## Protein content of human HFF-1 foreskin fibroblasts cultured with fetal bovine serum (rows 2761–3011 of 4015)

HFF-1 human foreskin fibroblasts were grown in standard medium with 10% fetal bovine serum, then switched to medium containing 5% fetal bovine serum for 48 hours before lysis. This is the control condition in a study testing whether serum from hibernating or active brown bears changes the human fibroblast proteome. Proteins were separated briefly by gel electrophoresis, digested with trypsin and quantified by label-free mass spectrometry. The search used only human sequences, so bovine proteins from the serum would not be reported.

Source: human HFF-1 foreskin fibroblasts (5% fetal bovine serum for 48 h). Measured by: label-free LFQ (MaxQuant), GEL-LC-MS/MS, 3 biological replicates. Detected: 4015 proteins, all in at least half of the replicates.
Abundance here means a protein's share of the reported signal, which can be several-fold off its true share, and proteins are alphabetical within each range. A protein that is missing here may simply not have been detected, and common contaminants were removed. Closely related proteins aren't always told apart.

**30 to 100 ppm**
ADGRE5 (Adhesion G protein-coupled receptor E5)
ALG2 (Alpha-1,3/1,6-mannosyltransferase ALG2)
APPL2 (DCC-interacting protein 13-beta)
ARHGAP35 (Rho GTPase-activating protein 35)
ARMCX2 (Armadillo repeat-containing X-linked protein 2)
ATP6V0D2 (V-type proton ATPase subunit d 2)
ATP6V1F (V-type proton ATPase subunit F)
BABAM1 (BRISC and BRCA1-A complex member 1)
BIN3 (Bridging integrator 3)
BRCC3 (Lys-63-specific deubiquitinase BRCC36)
C11orf98 (Uncharacterized protein C11orf98)
CASK (Peripheral plasma membrane protein CASK)
CIAO1 (Probable cytosolic iron-sulfur protein assembly protein CIAO1)
CLASP2 (CLIP-associating protein 2)
CNTN1 (Contactin-1)
CNTNAP1 (Contactin-associated protein 1)
CST3 (Cystatin-C)
CTTNBP2NL (CTTNBP2 N-terminal-like protein)
DCUN1D1 (DCN1-like protein 1)
DDX46 (Probable ATP-dependent RNA helicase DDX46)
DIAPH2 (Protein diaphanous homolog 2)
DNAAF5 (Dynein axonemal assembly factor 5)
DNAJB6 (DnaJ homolog subfamily B member 6)
DNAJC10 (DnaJ homolog subfamily C member 10)
DNAJC7 (DnaJ homolog subfamily C member 7)
DOCK7 (Dedicator of cytokinesis protein 7)
EPS15 (Epidermal growth factor receptor substrate 15)
F10 (Coagulation factor X)
F13A1 (Coagulation factor XIII A chain)
FIG4 (Polyphosphoinositide phosphatase)
GBF1 (Golgi-specific brefeldin A-resistance guanine nucleotide exchange factor 1)
GIT2 (ARF GTPase-activating protein GIT2)
GSTT2B/GSTT2 (Glutathione S-transferase theta-2B)
HDAC7 (Histone deacetylase 7)
HINT3 (Adenosine 5'-monophosphoramidase HINT3)
HSD17B11 (Estradiol 17-beta-dehydrogenase 11)
HSP90AB4P (Putative heat shock protein HSP 90-beta 4)
ITM2C (Integral membrane protein 2C)
LAMTOR2 (Ragulator complex protein LAMTOR2)
LRRC40 (Leucine-rich repeat-containing protein 40)
LSM2 (U6 snRNA-associated Sm-like protein LSm2)
LTN1 (E3 ubiquitin-protein ligase listerin)
MED18 (Mediator of RNA polymerase II transcription subunit 18)
MFSD10 (Major facilitator superfamily domain-containing protein 10)
MIX23 (Protein MIX23)
MPI (Mannose-6-phosphate isomerase)
MRPL46 (Large ribosomal subunit protein mL46)
MRPL49 (Large ribosomal subunit protein mL49)
MRPS24 (Small ribosomal subunit protein uS3m)
MXRA8 (Matrix remodeling-associated protein 8)
NAA20 (N-alpha-acetyltransferase 20)
NIFK (MKI67 FHA domain-interacting nucleolar phosphoprotein)
NOL11 (Nucleolar protein 11)
NUCB1 (Nucleobindin-1)
NUDCD2 (NudC domain-containing protein 2)
NUP205 (Nuclear pore complex protein Nup205)
OCRL (Inositol polyphosphate 5-phosphatase OCRL)
ORMDL2 (ORM1-like protein 2)
OXA1L (Mitochondrial inner membrane protein OXA1L)
PAIP1 (Polyadenylate-binding protein-interacting protein 1)
PDE12 (2',5'-phosphodiesterase 12)
PIK3C2A (Phosphatidylinositol 4-phosphate 3-kinase C2 domain-containing subunit alpha)
PLAA (Phospholipase A-2-activating protein)
PNO1 (RNA-binding protein PNO1)
PPIL3 (Peptidyl-prolyl cis-trans isomerase-like 3)
PRKCA (Protein kinase C alpha type)
PRPF4 (U4/U6 small nuclear ribonucleoprotein Prp4)
QRICH1 (Transcriptional regulator QRICH1)
RAB12 (Ras-related protein Rab-12)
RELCH (RAB11-binding protein RELCH)
RFC4 (Replication factor C subunit 4)
SMARCA1 (SWI/SNF-related matrix-associated actin-dependent regulator of chromatin subfamily A member 1)
SNTB2 (Beta-2-syntrophin)
SNX18 (Sorting nexin-18)
SNX5 (Sorting nexin-5)
STRN4 (Striatin-4)
TBRG4 (FAST kinase domain-containing protein 4)
TMA7/TMA7B (Translation machinery-associated protein 7)
TMED3 (Transmembrane emp24 domain-containing protein 3)
TMEM263 (Transmembrane protein 263)
TMEM59 (Transmembrane protein 59)
TMEM65 (Transmembrane protein 65)
TRAPPC8 (Trafficking protein particle complex subunit 8)
TRMT10C (tRNA methyltransferase 10 homolog C)
UBAP2 (Ubiquitin-associated protein 2)
UBASH3B (Ubiquitin-associated and SH3 domain-containing protein B)
UBR1 (E3 ubiquitin-protein ligase UBR1)
USP4 (Ubiquitin carboxyl-terminal hydrolase 4)
WBP11 (WW domain-binding protein 11)
WDR12 (Ribosome biogenesis protein WDR12)
WDR6 (tRNA (34-2'-O)-methyltransferase regulator WDR6)
YARS2 (Tyrosine--tRNA ligase, mitochondrial)
ZC3H15 (Zinc finger CCCH domain-containing protein 15)

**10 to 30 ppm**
AACS (Acetoacetyl-CoA synthetase)
ACAD11 (Acyl-CoA dehydrogenase family member 11)
ACADSB (Short/branched chain specific acyl-CoA dehydrogenase, mitochondrial)
ACOX3 (Peroxisomal acyl-coenzyme A oxidase 3)
ANAPC10 (Anaphase-promoting complex subunit 10)
ANXA3 (Annexin A3)
APIP (Methylthioribulose-1-phosphate dehydratase)
ARHGAP5 (Rho GTPase-activating protein 5)
ARHGDIB (Rho GDP-dissociation inhibitor 2)
ARLN (Sarcoplasmic/endoplasmic reticulum calcium ATPase regulator ARLN)
ARMC10 (Armadillo repeat-containing protein 10)
ARPIN (Arpin)
ASAP1 (Arf-GAP with SH3 domain, ANK repeat and PH domain-containing protein 1)
ATL2 (Atlastin-2)
AXL (Tyrosine-protein kinase receptor UFO)
BCAT2 (Branched-chain-amino-acid aminotransferase, mitochondrial)
C11orf54 (Ester hydrolase C11orf54)
CASP6 (Caspase-6)
CC2D1A (Coiled-coil and C2 domain-containing protein 1A)
CCS (Copper chaperone for superoxide dismutase)
CDC42EP3 (Cdc42 effector protein 3)
CLEC11A (C-type lectin domain family 11 member A)
CMTR1 (Cap-specific mRNA (nucleoside-2'-O-)-methyltransferase 1)
CPD (Carboxypeptidase D)
CPSF2 (Cleavage and polyadenylation specificity factor subunit 2)
CPSF7 (Cleavage and polyadenylation specificity factor subunit 7)
CTR9 (RNA polymerase-associated protein CTR9 homolog)
CUL4A (Cullin-4A)
DHRS7B (Dehydrogenase/reductase SDR family member 7B)
DKC1 (H/ACA ribonucleoprotein complex subunit DKC1)
DLG1 (Disks large homolog 1)
DLGAP5 (Disks large-associated protein 5)
DNASE2 (Deoxyribonuclease-2-alpha)
DOCK5 (Dedicator of cytokinesis protein 5)
EIF1AY (Eukaryotic translation initiation factor 1A, Y-chromosomal)
EIF4E2 (Eukaryotic translation initiation factor 4E type 2)
ENDOD1 (Endonuclease domain-containing 1 protein)
ENDOG (Endonuclease G, mitochondrial)
ERGIC3 (Endoplasmic reticulum-Golgi intermediate compartment protein 3)
ERLEC1 (Endoplasmic reticulum lectin 1)
EXOSC5 (Exosome complex component RRP46)
FBLN1 (Fibulin-1)
FILIP1L (Filamin A-interacting protein 1-like)
FTO (Alpha-ketoglutarate-dependent dioxygenase FTO)
FUNDC2 (FUN14 domain-containing protein 2)
GCDH (Glutaryl-CoA dehydrogenase, mitochondrial)
GET4 (Golgi to ER traffic protein 4 homolog)
GLT8D1 (Glycosyltransferase 8 domain-containing protein 1)
GNAI1 (Guanine nucleotide-binding protein G(i) subunit alpha-1)
GNAQ (Guanine nucleotide-binding protein G(q) subunit alpha)
GNPDA2 (Glucosamine-6-phosphate deaminase 2)
GOLGA5 (Golgin subfamily A member 5)
GOLGA7 (Golgin subfamily A member 7)
GPRC5A (Retinoic acid-induced protein 3)
GRN (Progranulin)
GSKIP (GSK3B-interacting protein)
GULP1 (PTB domain-containing engulfment adapter protein 1)
HDAC1 (Histone deacetylase 1)
HECTD1 (E3 ubiquitin-protein ligase HECTD1)
HECTD3 (E3 ubiquitin-protein ligase HECTD3)
HOMER3 (Homer protein homolog 3)
HSPA4L (Heat shock 70 kDa protein 4L)
HTATSF1 (17S U2 SnRNP complex component HTATSF1)
INPP1 (Inositol polyphosphate 1-phosphatase)
IPO8 (Importin-8)
ISYNA1 (Inositol-3-phosphate synthase 1)
KIF13B (Kinesin-like protein KIF13B)
KIF20A (Kinesin-like protein KIF20A)
KIF7 (Kinesin-like protein KIF7)
LACTB (Serine beta-lactamase-like protein LACTB, mitochondrial)
LARS2 (Leucine--tRNA ligase, mitochondrial)
LRRC8A (Volume-regulated anion channel subunit LRRC8A)
LYZ (Lysozyme C)
MAPKAPK2 (MAP kinase-activated protein kinase 2)
MAPRE3 (Microtubule-associated protein RP/EB family member 3)
MAVS (Mitochondrial antiviral-signaling protein)
MED20 (Mediator of RNA polymerase II transcription subunit 20)
MROH1 (Maestro heat-like repeat-containing protein family member 1)
MRPL53 (Large ribosomal subunit protein mL53)
MRPS10 (Small ribosomal subunit protein uS10m)
MRPS35 (Small ribosomal subunit protein mS35)
MT-ND4 (NADH-ubiquinone oxidoreductase chain 4)
MYPN (Myopalladin)
NCAPH (Condensin complex subunit 2)
NCBP1 (Nuclear cap-binding protein subunit 1)
NOL9 (Polynucleotide 5'-hydroxyl-kinase NOL9)
NT5DC2 (5'-nucleotidase domain-containing protein 2)
NUDCD3 (NudC domain-containing protein 3)
NUDT16L1 (Tudor-interacting repair regulator protein)
NUDT9 (ADP-ribose pyrophosphatase, mitochondrial)
NUFIP2 (FMR1-interacting protein NUFIP2)
NUP37 (Nucleoporin Nup37)
NUP58 (Nucleoporin p58/p45)
NUP62 (Nuclear pore glycoprotein p62)
PC (Pyruvate carboxylase, mitochondrial)
PDE4DIP (Myomegalin)
PIGT (GPI-anchor transamidase component PIGT)
PIP4K2A (Phosphatidylinositol 5-phosphate 4-kinase type-2 alpha)
PIP4P2 (Type 2 phosphatidylinositol 4,5-bisphosphate 4-phosphatase)
PNN (Pinin)
PNPT1 (Polyribonucleotide nucleotidyltransferase 1, mitochondrial)
PPP1R2B/PPP1R2 (Protein phosphatase inhibitor 2 family member B)
PPP2R5D (Serine/threonine-protein phosphatase 2A 56 kDa regulatory subunit delta isoform)
PPP2R5E (Serine/threonine-protein phosphatase 2A 56 kDa regulatory subunit epsilon isoform)
PPP4R3A (Serine/threonine-protein phosphatase 4 regulatory subunit 3A)
PPP6R3 (Serine/threonine-protein phosphatase 6 regulatory subunit 3)
PRKAB1 (5'-AMP-activated protein kinase subunit beta-1)
PROCR (Endothelial protein C receptor)
PRTFDC1 (Phosphoribosyltransferase domain-containing protein 1)
PTDSS1 (Phosphatidylserine synthase 1)
PUM3 (Pumilio homolog 3)
QNG1 (Queuosine 5'-phosphate N-glycosylase/hydrolase)
RANBP3 (Ran-binding protein 3)
RBFOX2/RBFOX1/RBFOX3 (RNA binding protein fox-1 homolog 2)
RCN2 (Reticulocalbin-2)
RECK (Reversion-inducing cysteine-rich protein with Kazal motifs)
RIMOC1 (RAB7A-interacting MON1-CCZ1 complex subunit 1)
RMDN3 (Regulator of microtubule dynamics protein 3)
RPA3 (Replication protein A 14 kDa subunit)
RTF1 (RNA polymerase-associated protein RTF1 homolog)
RUFY1 (RUN and FYVE domain-containing protein 1)
SAFB2 (Scaffold attachment factor B2)
SART1 (U4/U6.U5 tri-snRNP-associated protein 1)
SEPTIN10 (Septin-10)
SEPTIN8 (Septin-8)
SIN3A (Paired amphipathic helix protein Sin3a)
SLC16A2 (Monocarboxylate transporter 8)
SLK (STE20-like serine/threonine-protein kinase)
SMARCB1 (SWI/SNF-related matrix-associated actin-dependent regulator of chromatin subfamily B member 1)
SNX8 (Sorting nexin-8)
SPTLC2 (Serine palmitoyltransferase 2)
STAMBP (STAM-binding protein)
STARD3NL (STARD3 N-terminal-like protein)
STAT5B/STAT5A (Signal transducer and activator of transcription 5B)
STIL (SCL-interrupting locus protein)
STK39 (STE20/SPS1-related proline-alanine-rich protein kinase)
TBCE (Tubulin-specific chaperone E)
TELO2 (Telomere length regulation protein TEL2 homolog)
TIMM29 (Mitochondrial import inner membrane translocase subunit Tim29)
TMTC3 (Protein O-mannosyl-transferase TMTC3)
TPRG1L (Tumor protein p63-regulated gene 1-like protein)
TRHDE (Thyrotropin-releasing hormone-degrading ectoenzyme)
TRIP11 (Thyroid receptor-interacting protein 11)
TSPAN3 (Tetraspanin-3)
TTC1 (Tetratricopeptide repeat protein 1)
TUBGCP3 (Gamma-tubulin complex component 3)
UBE3A (Ubiquitin-protein ligase E3A)
UBXN6 (UBX domain-containing protein 6)
VPS37B (Vacuolar protein sorting-associated protein 37B)
VPS41 (Vacuolar protein sorting-associated protein 41 homolog)
VPS51 (Vacuolar protein sorting-associated protein 51 homolog)
VPS53 (Vacuolar protein sorting-associated protein 53 homolog)
WASF2 (Actin-binding protein WASF2)
WASH3P/WASH2P/WASH6P/… (Putative WAS protein family homolog 3)
WDR26 (WD repeat-containing protein 26)
WDR43 (WD repeat-containing protein 43)
ZC3H14 (Zinc finger CCCH domain-containing protein 14)
ZC3H7A (Zinc finger CCCH domain-containing protein 7A)